Tmem132a Transmembrane protein 132A in Mus musculus [Q922P8]

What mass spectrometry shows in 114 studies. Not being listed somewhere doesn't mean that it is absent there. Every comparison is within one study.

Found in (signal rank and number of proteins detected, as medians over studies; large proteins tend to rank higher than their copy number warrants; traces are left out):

- cerebrospinal fluid	#330 of 1100 (7 studies, 160 to 380)
- amniotic fluid	#320 of 530 (1 study)
- cultured hippocampal neurons	#1200 of 4400 (1 study)
- hippocampal neurons	#1900 of 7300 (2 studies, 1300 to 2600)
- frontal cortex	#1600 of 4200 (1 study)
- thalamus	#2600 of 8800 (1 study)
- KPK cells	#2000 of 3700 (1 study)
- primary neurons	#3100 of 9200 (1 study)
- KP-1 cells	#2000 of 3600 (1 study)
- cortical neurons	#2500 of 5500 (6 studies, 1500 to 2700)
- cortex	#2800 of 6700 (1 study)
- mixed forebrain culture	#2100 of 3300 (1 study)
- corpus callosum	#2700 of 5100 (2 studies, 2600 to 2700)
- embryonic fibroblasts	#3300 of 7700 (3 studies, 3300 to 4700)
- embryonic cerebral cortex	#3000 of 6200 (2 studies, 3000 to 3100)
- cerebellum	#3000 of 5700 (6 studies, 250 to 3600)
- prefrontal cortex	#3100 of 6200 (3 studies, 2500 to 3400)
- nucleus accumbens	#2900 of 5400 (1 study)
- brain	#3200 of 6000 (26 studies, middle half 2100 to 3700)
- cortico-hippocampal neurons	#2600 of 3800 (1 study)
- posterior presomitic mesoderm	#3600 of 7400 (1 study)
- neuroblastoma tumor	#3900 of 8200 (2 studies, 3600 to 4200)
- cerebral cortex	#3600 of 6900 (6 studies, 2200 to 4500)
- dentate gyrus	#3000 of 4700 (1 study)
- cortical neurons (Mus musculus with West Nile virus)	#3100 of 4800 (1 study)
- hippocampus	#3300 of 5300 (15 studies, middle half 2500 to 3600)
- hypothalamus	#3800 of 6700 (2 studies, 3600 to 4000)
- striatum	#3600 of 5700 (5 studies, 2500 to 5000)
- anterior presomitic mesoderm	#4200 of 7500 (1 study)
- somites	#4200 of 7500 (1 study)
- podocytes	#4300 of 7400 (1 study)
- LM3 cells	#3900 of 5800 (1 study)
- head	#3900 of 5800 (1 study)
- embryo head	#4400 of 7400 (1 study)

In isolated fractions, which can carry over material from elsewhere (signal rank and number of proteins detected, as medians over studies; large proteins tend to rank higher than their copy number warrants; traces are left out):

- embryonic fibroblasts, cell surface	#95 of 570 (1 study)
- 8661 pancreatic cancer cells, culture medium	#580 of 2600 (1 study)
- cortical cultures, culture medium (Mus musculus with Human alphaherpesvirus 1)	#610 of 2600 (1 study)
- cerebral cortex, synaptoneurosomes	#2100 of 8600 (1 study)

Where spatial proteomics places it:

- endoplasmic reticulum	cortical neurons

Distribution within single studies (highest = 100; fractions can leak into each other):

- brain 100, liver 26, kidney 23
- fractions of neural stem cells: nucleus 100, whole 44, cytosol 28
- fractions of 4T1 cells: small extracellular vesicles 100, motile vesicles 96, 2800 g pellet 77, blebbisomes 46, down to large extracellular vesicles 40

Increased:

- trametinib plus nintedanib (3 days) vs untreated — secreted proteins in concentrated culture supernatant of mouse 9091 pancreatic cancer cells — 3.8-fold (n=3)
- trametinib plus nintedanib (7 days) vs untreated — secreted proteins in concentrated culture supernatant of mouse 9091 pancreatic cancer cells — 1.8-fold (n=3)
- Compound 27 Elovl1 inhibitor (7 days) vs vehicle — membrane fraction of bone marrow cells from INR leukemic mice co-cultured with bone marrow endothelial cells — 1.9-fold (n=3)
- LB100 vs control shRNA without drug, both after 3 h telomere uncapping at 37 °C — TRF2ts Trf2-/-;p53-/- mouse embryonic fibroblasts — 1.8-fold (n=3)
- Dmxl1 and Dmxl2 double knockout vs control sgRNA — conditioned Opti-MEM medium (secretome) of doxycycline-induced Cas9 mouse embryonic fibroblasts — 2-fold (n=5)
- 96 h vs 0 h — mouse embryonic stem cell-derived gastruloids — quantified only in 96 h (n=3)
- osmotic stress (sucrose 450 mosm/L, 24 h) vs control medium, both mock transfected — mouse embryonic fibroblast (MEF) cells — 2.1-fold (n=5)
- osmotic stress (sucrose 450 mosm/L, 24 h) vs control medium, both Bpgm knockdown — mouse embryonic fibroblast (MEF) cells — 1.7-fold (n=5)
- E15.5 vs E14 — neocortex lysate of CD-1 mice — 2.6-fold (n=3)
- glutamatergic neuron-specific Fbxo7 knockout vs wild type — synaptic membrane fraction from striatum of mice — 1.5-fold (n=3)

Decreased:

- 4 weeks vs 1 week of age — brain of C57BL/6J mice — 1.5-fold (n=9)
- 18 months vs 3 months of age, A30P transgenic — cerebrospinal fluid of mice — 2-fold (n=6)
- 200 nM halofuginone (5 h) vs untreated, in eIF2α S/S cells — mouse embryonic fibroblasts with wild-type eIF2α (S/S) — 1.5-fold (n=2)
- 200 nM halofuginone (5 h) vs untreated, in eIF2α A/A cells — mouse embryonic fibroblasts with non-phosphorylatable eIF2α (S51A, A/A) — 1.8-fold (n=2)
- 50 nM rapamycin (40 h) vs DMSO in Elp3 knockout cells — mouse EPP2 pancreatic cancer cells with doxycycline-induced Cas9 — 2.7-fold (n=5)
- ethanol vs untreated, in wild-type cells — mouse kidney medullary (KM) cells — quantified only in WT untreated (n=3)
- BB94 vs DMSO — conditioned medium of cultured pancreatic cancer cells derived from KPCP mouse tumors — 4.7-fold (n=3)

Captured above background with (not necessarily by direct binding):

- light irradiation (100 mA) vs no light — biotin-labeled proteins enriched from mouse cerebellum after in vivo photo-proximity labeling with GRID2 nanobody Nb381-DBF and labeling reagent 1 — 3-fold (n=2)
- light irradiation (100 mA) vs no light — biotin-labeled proteins enriched from mouse cerebellum after in vivo photo-proximity labeling with GRID2 nanobody Nb381-DBF and labeling reagent 2 — quantified only in light 100 mA (n=2)
- light irradiation (50 mA) vs 0 mA — biotin-labeled proteins enriched from mouse cerebellum after in vivo photo-proximity labeling with GRID2 nanobody Nb381-DBF and labeling reagent 2 — quantified only in light 50 mA (n=2)
- light irradiation (100 mA) vs no light — biotin-labeled proteins enriched from mouse cerebellum after in vivo photo-proximity labeling with GRID2 nanobody Nb381-DBF and labeling reagent 3 (Hyd-PEG4-dBt) — 11-fold (n=2); this study has 2 more such comparisons

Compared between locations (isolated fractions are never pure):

- MoVes vs large EVs — extracellular vesicles from mouse 4T1 breast cancer cells — 2.1-fold higher (n=3)
- kidney vs brain — Mus musculus — 4.4-fold lower (n=2)
- liver vs brain — Mus musculus — 3.9-fold lower (n=2)
- nucleus vs whole cell input — mouse neural stem cells — 2.3-fold higher (n=4)
- nucleus vs cytosol — mouse neural stem cells — 3.5-fold higher (n=4)

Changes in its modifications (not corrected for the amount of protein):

- S938 phosphorylation (Q922P8): TrkC D240A;D242A knock-in vs wild type — cortex of 4-6 week-old mice — 1.3-fold lower (n=4)
- Y1010 phosphotyrosine (Q922P8): Fgfr2 lacking exon 18 vs full-length Fgfr2 — mouse NMuMG mammary epithelial cells stably expressing the indicated construct — quantified only in Fgfr2-dE18 (n=3)